Title: Homo sapiens MYO5A – Unconventional myosin-Va [Q9Y4I1] (entries 1 to 243 of 729)

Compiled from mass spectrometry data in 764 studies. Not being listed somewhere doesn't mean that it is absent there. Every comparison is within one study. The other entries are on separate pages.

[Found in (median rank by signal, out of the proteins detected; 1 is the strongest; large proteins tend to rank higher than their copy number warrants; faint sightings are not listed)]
* K029A cells — rank 8 of 6600 (1 study)
* iPSC-derived neuronal cells — rank 89 of 7600 (1 study)
* iPSC-derived neural cells — rank 130 of 8300 (1 study)
* entorhinal cortex — rank 110 of 4800 (1 study)
* CA1 region of hippocampus — rank 120 of 5300 (1 study)
* perirhinal cortex — rank 120 of 4900 (1 study)
* UPMM2 cells — rank 110 of 3000 (1 study)
* cortical organoids — rank 150 of 4900 (4 studies, 75 to 770)
* hippocampal graft (Homo sapiens with Mus musculus) — rank 190 of 7600 (1 study)
* prefrontal cortex — rank 160 of 5000 (2 studies, 53 to 270)
* endothelial cells — rank 150 of 4300 (1 study)
* UPMM3 cells — rank 140 of 3200 (1 study)
* MEL202 R625G-DEG cells — rank 250 of 7900 (1 study)
* iris — rank 150 of 2800 (1 study)
* soleus muscle — rank 260 of 5800 (1 study)
* JJN-3 cells — rank 350 of 8400 (1 study)
* pleura — rank 290 of 5500 (1 study)
* iPSC-derived retinal pigment epithelium — rank 360 of 7600 (1 study)
* hippocampus — rank 270 of 4100 (4 studies, 120 to 550)
* fibroblasts (Homo sapiens with Human betaherpesvirus 5) — rank 360 of 6900 (1 study)
* thyroid — rank 210 of 1900 (1 study)
* urothelial cells — rank 420 of 7500 (1 study)
* urothelial cells (Homo sapiens with BK polyomavirus) — rank 430 of 7500 (1 study)
* QH cells — rank 300 of 3500 (1 study)
* dorsolateral prefrontal cortex — rank 270 of 2800 (1 study)
* mesangial cells — rank 430 of 6800 (1 study)
* HFFF-TERT fibroblasts (Homo sapiens with Human betaherpesvirus 5) — rank 440 of 7000 (2 studies, 380 to 510)
* midbrain organoids — rank 350 of 4400 (2 studies, 280 to 420)
* RC-K8 cells — rank 480 of 7800 (1 study)
* fibroblasts (Homo sapiens with Murine respirovirus) — rank 460 of 7300 (1 study)
* MRC-5 cells (Homo sapiens with Simian adenovirus Y25 with Severe acute respiratory syndrome coronavirus 2) — rank 420 of 5900 (1 study)
* retinal pigment epithelium — rank 520 of 7100 (1 study)
* UPMD2 cells — rank 380 of 3200 (1 study)
* bone marrow-derived mesenchymal stromal cells — rank 180 of 650 (1 study)
* THP-1 macrophages (Homo sapiens with Vaccinia virus) — rank 590 of 7200 (1 study)
* temporal cortex — rank 480 of 4800 (2 studies, 410 to 550)
* GSC456 glioblastoma stem cells — rank 580 of 7000 (1 study)
* HFFF-TERT fibroblasts (Homo sapiens with human cytomegalovirus) — rank 540 of 5800 (1 study)
* meninges — rank 350 of 2400 (1 study)
* cerebral cortex — rank 490 of 4600 (6 studies, 110 to 770)
* HFFF2 cells — rank 600 of 6700 (1 study)
* Purkinje cells — rank 420 of 3400 (1 study)
* synovial membrane — rank 640 of 7000 (1 study)
* NCI-H929 cells — rank 720 of 8500 (1 study)
* induced neurons — rank 610 of 5900 (5 studies, 210 to 1000)
* bone marrow mesenchymal stem cells — rank 590 of 5500 (2 studies, 360 to 820)
* temporal lobe — rank 510 of 3800 (1 study)
* pluripotent stem cell-derived neurons — rank 530 of 4100 (1 study)
* TIG-3 cells — rank 680 of 6700 (1 study)
* valve interstitial cells — rank 740 of 7600 (1 study)
* RPMI-8226 cells — rank 600 of 4900 (3 studies, 330 to 1800)
* iPSC-derived dopaminergic neurons — rank 800 of 8800 (1 study)
* iPSC-derived neurons — rank 710 of 6800 (6 studies, 260 to 3000)
* A549 cells (Homo sapiens with Simian adenovirus Y25 with Severe acute respiratory syndrome coronavirus 2) — rank 710 of 6400 (1 study)
* kidney tubular epithelial cells — rank 860 of 9200 (1 study)
* ARPE-19 cells — rank 820 of 8300 (1 study)
* brain — rank 640 of 4700 (5 studies, 310 to 1200)
* LM2 cells — rank 810 of 7400 (1 study)
* lung microvascular endothelial cells — rank 640 of 4600 (1 study)
* D283 Med cells — rank 930 of 9600 (1 study)
* substantia nigra — rank 540 of 3200 (4 studies, 93 to 940)
* A549-hACE2 cells (Homo sapiens with Severe acute respiratory syndrome coronavirus 2) — rank 790 of 6700 (1 study)
* fibroblasts (Homo sapiens with human cytomegalovirus) — rank 780 of 6600 (1 study)
* lentoid bodies — rank 900 of 8700 (1 study)
* HFFF2 cells (Homo sapiens with Human betaherpesvirus 5) — rank 800 of 6800 (1 study)
* HFFF-TERT fibroblasts (Homo sapiens with Vaccinia virus) — rank 810 of 6900 (2 studies, 800 to 830)
* A549-hACE2 cells — rank 800 of 6700 (1 study)
* renal proximal tubular epithelial cells — rank 850 of 7500 (1 study)
* spinal cord — rank 280 of 820 (1 study)
* HFFF-TERT fibroblasts — rank 820 of 6900 (2 studies, 810 to 830)
* motor cortex — rank 560 of 3000 (1 study)
* oocytes — rank 440 of 1900 (1 study)
* occipital cortex — rank 630 of 3800 (1 study)
* parietal cortex — rank 620 of 3700 (1 study)
* renal proximal tubular epithelial cells (Homo sapiens with BK polyomavirus) — rank 880 of 7500 (1 study)
* cortical neurons — rank 480 of 2200 (1 study)
* cerebellum — rank 630 of 3700 (5 studies, 91 to 760)
* cervical squamous cell carcinoma cells — rank 850 of 6300 (1 study)
* melanoma — rank 910 of 7300 (3 studies, 410 to 2800)
* craniopharyngioma — rank 640 of 3600 (1 study)
* olfactory bulb — rank 590 of 3000 (2 studies, 410 to 770)
* BT-20 cells — rank 990 of 8100 (1 study)
* brain parenchyma — rank 270 of 570 (1 study)
* retina — rank 720 of 4100 (2 studies, 260 to 1200)
* COR-L24 cells — rank 1000 of 8500 (1 study)
* skin-derived mast cells — rank 730 of 4100 (1 study)
* frontal cortex — rank 680 of 3500 (6 studies, 84 to 1400)
* monocyte-derived macrophages — rank 870 of 5700 (7 studies, 520 to 3100)
* 1BR3-hTERT cells — rank 1000 of 7400 (1 study)
* 2102Ep cells — rank 660 of 3200 (1 study)
* iPSC-derived astrocytes (Homo sapiens with JC polyomavirus) — rank 1000 of 7600 (1 study)
* subplate — rank 350 of 830 (1 study)
* high-grade glioma — rank 710 of 3500 (2 studies, 670 to 750)
* white matter — rank 550 of 2000 (6 studies, 110 to 790)
* WM239A cells — rank 1000 of 7200 (1 study)
* cortical plate — rank 640 of 2600 (1 study)
* osteoblasts — rank 1100 of 7100 (1 study)
* SK-MEL-28 cells — rank 1100 of 7000 (2 studies, 770 to 1400)
* brain microvascular endothelial cells — rank 890 of 4900 (5 studies, 810 to 1400)
* middle temporal gyrus — rank 730 of 3200 (1 study)
* naive pluripotent stem cells — rank 860 of 4300 (1 study)
* sensorimotor cortex — rank 750 of 3200 (1 study)
* lymph node — rank 610 of 2000 (1 study)
* foreskin fibroblasts — rank 970 of 5100 (2 studies, 580 to 1400)
* organotypic epidermis — rank 1100 of 6700 (1 study)
* MCF7-TR cells — rank 770 of 3100 (1 study)
* sperm — rank 990 of 5000 (3 studies, 520 to 2300)
* dentate gyrus — rank 980 of 4900 (1 study)
* MRC-5 cells — rank 960 of 4700 (2 studies, 420 to 1500)
* THP-1 macrophages — rank 1100 of 5500 (4 studies, 400 to 3700)
* pancreatic neuroendocrine neoplasm — rank 1200 of 7000 (1 study)
* MNT-1 cells — rank 1100 of 5800 (2 studies, 1000 to 1200)
* umbilical vein endothelial cells — rank 1100 of 5400 (5 studies, 370 to 1500)
* bone marrow mesenchymal progenitor cells — rank 860 of 3500 (1 study)
* cerebellar cortex — rank 490 of 1100 (2 studies, 450 to 530)
* embryoid bodies — rank 1200 of 7200 (1 study)
* BJ-5ta cells — rank 1200 of 6400 (1 study)
* iPSC-derived cortical neurons — rank 1100 of 5500 (2 studies, 32 to 2100)
* glioblastoma cells — rank 1200 of 6800 (4 studies, 830 to 2200)
* fibroblasts — rank 1200 of 7000 (4 studies, 460 to 4100)
* cerebellar white matter — rank 450 of 890 (1 study)
* liver sinusoidal endothelial cells — rank 1300 of 6800 (1 study)
* giant cell tumor of bone cells — rank 1300 of 7000 (1 study)
* osteosarcoma cells — rank 1300 of 7100 (1 study)
* SK-N-BE(2) cells — rank 1200 of 5600 (1 study)
* HFF-1 cells (Homo sapiens with Human betaherpesvirus 5) — rank 1100 of 5100 (1 study)
* HaCaT cells (Homo sapiens with Human alphaherpesvirus 1) — rank 1200 of 5800 (1 study)
* SK-N-BE(2) cells (Homo sapiens with Human alphaherpesvirus 3) — rank 1200 of 5600 (1 study)
* striatum — rank 480 of 840 (1 study)
* skeletal muscle fibers — rank 880 of 2800 (2 studies, 820 to 930)
* Huh7 xenograft tumor (Homo sapiens with Mus musculus) — rank 1100 of 4400 (1 study)
* skin mast cells — rank 900 of 2900 (1 study)
* hepatic stellate cells — rank 1400 of 6400 (1 study)
* WaGa cells (Homo sapiens with Merkel cell polyomavirus) — rank 1100 of 4200 (1 study)
* EBC-1 cells — rank 1400 of 7100 (1 study)
* HEL cells — rank 1300 of 5500 (1 study)
* SKOV3-IP1 cells — rank 1400 of 6300 (1 study)
* mesenchymal stem cells — rank 1400 of 6900 (2 studies, 440 to 2400)
* adipose-derived stem cells — rank 960 of 3100 (1 study)
* 451Lu cells — rank 1100 of 4000 (1 study)
* brainstem — rank 1100 of 4000 (1 study)
* DAOY cells — rank 1400 of 5900 (2 studies, 1100 to 1600)
* epidermis — rank 900 of 2600 (1 study)
* iPSC-derived microglia — rank 1400 of 6700 (2 studies, 320 to 2600)
* kidney endothelial cells — rank 1600 of 8500 (1 study)
* cerebral organoids — rank 1400 of 6500 (6 studies, 560 to 2300)
* MCF7 and T47D cells — rank 1600 of 7400 (1 study)
* neurons — rank 1400 of 5800 (1 study)
* Hs 578T cells — rank 1400 of 5600 (2 studies, 1300 to 1500)
* glioblastoma tumor — rank 1000 of 3100 (1 study)
* A549 cells (Homo sapiens with Influenza B virus) — rank 1400 of 5300 (1 study)
* bronchial epithelial cells — rank 1300 of 4600 (2 studies, 960 to 1600)
* HFF-1 cells — rank 1400 of 5400 (3 studies, 1200 to 2800)
* N/TERT-1 keratinocytes — rank 1600 of 6900 (1 study)
* OCI-Ly1 cells — rank 1700 of 7900 (1 study)
* lung endothelial cells — rank 1700 of 8500 (1 study)
* SaOS-2 cells — rank 1600 of 7000 (1 study)
* medulloblastoma tumor — rank 1700 of 8300 (1 study)
* hTERT RPE-1 cells — rank 1600 of 7100 (3 studies, 380 to 2400)
* macrophages — rank 1200 of 3600 (2 studies, 580 to 1700)
* dermal lymphatic endothelial cells — rank 1300 of 4600 (1 study)
* blood neutrophils — rank 1200 of 4000 (7 studies, 740 to 2300)
* MCF-7 cells — rank 1500 of 5600 (22 studies, middle half 980 to 2100)
* iPSC-derived midbrain dopaminergic neurons — rank 1600 of 6800 (2 studies, 890 to 2400)
* adipose tissue mast cells — rank 1100 of 3000 (1 study)
* PeTa cells — rank 1200 of 3700 (1 study)
* coronary artery smooth muscle cells — rank 1300 of 4000 (1 study)
* astrocytes — rank 1400 of 4800 (2 studies, 1200 to 1600)
* OMM2.3 cells — rank 1200 of 3300 (1 study)
* hESC-derived organoids — rank 1700 of 7200 (1 study)
* aortic endothelial cells — rank 1600 of 6100 (2 studies, 1200 to 2000)
* SD-1 cells — rank 1600 of 5700 (1 study)
* RKO cells — rank 1600 of 5900 (7 studies, 500 to 2400)
* adrenal gland — rank 1700 of 6900 (2 studies, 1400 to 2100)
* Mast97 cells — rank 2000 of 8700 (1 study)
* cardiac endothelial cells — rank 1900 of 8400 (1 study)
* GAMG cells — rank 1800 of 7000 (2 studies, 1400 to 2100)
* blood outgrowth endothelial cells — rank 1900 of 8300 (1 study)
* bone marrow plasma cells — rank 1500 of 4900 (2 studies, 820 to 2200)
* intermediate monocytes — rank 1400 of 4100 (1 study)
* blood platelets — rank 1300 of 3700 (2 studies, 500 to 2100)
* coronary artery endothelial cells — rank 1300 of 3400 (2 studies, 1100 to 1400)
* cultured cancer cells — rank 2000 of 8300 (1 study)
* KBM-7 cells — rank 1900 of 7500 (1 study)
* endothelial colony forming cells — rank 2000 of 8300 (1 study)
* MAST109 cells — rank 2000 of 8700 (1 study)
* bronchial epithelial cells (Homo sapiens with Severe acute respiratory syndrome-related coronavirus) — rank 1600 of 5400 (1 study)
* brain endothelial cells — rank 2000 of 8500 (1 study)
* HUVEC — rank 1700 of 6300 (6 studies, 700 to 2400)
* T2 cells — rank 1500 of 4700 (1 study)
* KCNR cells — rank 2100 of 8700 (1 study)
* A549-ACE2 cells (Homo sapiens with Severe acute respiratory syndrome coronavirus 2) — rank 1700 of 5700 (1 study)
* 1321N1 cells — rank 2300 of 11000 (1 study)
* A549-ACE2 cells (Homo sapiens with Severe acute respiratory syndrome-related coronavirus) — rank 1700 of 5700 (1 study)
* bronchial epithelial cells (Homo sapiens with Severe acute respiratory syndrome coronavirus 2) — rank 1700 of 5400 (1 study)
* TT cells — rank 2000 of 8100 (1 study)
* HCCLM3 cells — rank 1700 of 5800 (1 study)
* dermal microvascular endothelial cells — rank 1900 of 6700 (2 studies, 270 to 3500)
* astrocytes (Homo sapiens with Severe acute respiratory syndrome coronavirus 2) — rank 1700 of 5600 (1 study)
* Tig120 fibroblasts — rank 1400 of 3500 (1 study)
* platelets — rank 1400 of 3500 (5 studies, 810 to 1600)
* anterior lens capsule — rank 1700 of 5500 (1 study)
* A549-ACE2 cells — rank 1700 of 5700 (1 study)
* synovial fibroblasts — rank 1800 of 6000 (1 study)
* A-498 cells — rank 2100 of 7400 (1 study)
* astrocytes (Homo sapiens with Human immunodeficiency virus 1 with Severe acute respiratory syndrome coronavirus 2) — rank 1800 of 5600 (1 study)
* HFF-1 cells (Homo sapiens with Monkeypox virus) — rank 1300 of 3000 (1 study)
* U-87 MG cells — rank 1700 of 5200 (4 studies, 870 to 2700)
* SKM-1 cells — rank 1900 of 6000 (1 study)
* HEK293 Flp-In cells — rank 2200 of 8400 (1 study)
* peripheral blood mononuclear cells — rank 1900 of 6100 (4 studies, 530 to 3100)
* double-positive cells — rank 1900 of 5800 (1 study)
* HEK293T cells (Homo sapiens with Severe acute respiratory syndrome coronavirus 2) — rank 1800 of 5200 (1 study)
* neutrophils — rank 1400 of 3100 (4 studies, 790 to 2400)
* PEO1 cells — rank 2000 of 6300 (1 study)
* A549 cells (Homo sapiens with Influenza A virus) — rank 2100 of 7100 (4 studies, 1000 to 3700)
* SW620 cells — rank 2200 of 7900 (1 study)
* colon — rank 1700 of 4400 (3 studies, 1200 to 2900)
* head and neck squamous cell carcinoma tumor — rank 2400 of 9200 (1 study)
* medulloblastoma — rank 2200 of 7700 (2 studies, 1700 to 2700)
* circulating osteoprogenitor cells — rank 1400 of 2900 (1 study)
* paraganglioma — rank 1500 of 3500 (1 study)
* SK-BR-3 cells — rank 1900 of 5600 (1 study)
* colon cancer cells — rank 2000 of 6100 (1 study)
* HLE-B3 cells — rank 1800 of 4600 (1 study)
* A375 cells — rank 2000 of 6100 (11 studies, middle half 1400 to 3300)
* SCaBER cells — rank 1900 of 5400 (1 study)
* OMM2.5 cells — rank 1500 of 3400 (1 study)
* RCC4 cells — rank 2100 of 6300 (1 study)
* skin — rank 1900 of 5200 (3 studies, 990 to 3500)
* BT-549 cells — rank 2200 of 7200 (2 studies, 2200 to 2300)
* iPSC-derived macrophages — rank 1900 of 5300 (3 studies, 1500 to 2300)
* KGN cells — rank 1600 of 3800 (2 studies, 1100 to 2200)
* myoblasts (Homo sapiens with Zika virus) — rank 1500 of 3300 (1 study)
* DLD-1 cells — rank 2400 of 7800 (4 studies, 1400 to 6100)
* iPSC-derived astrocytes — rank 2200 of 6800 (4 studies, 1500 to 2400)
* telencephalic organoids — rank 2100 of 5900 (1 study)
* skull — rank 1600 of 3300 (1 study)
* glioma stem cells — rank 2300 of 7000 (1 study)
* LPS141 cells — rank 2200 of 6600 (1 study)
* EA.hy926 cells — rank 2500 of 7900 (2 studies, 2400 to 2500)
* LGG275 astrocytoma cells — rank 2000 of 5300 (1 study)
* myoblasts — rank 1600 of 3400 (1 study)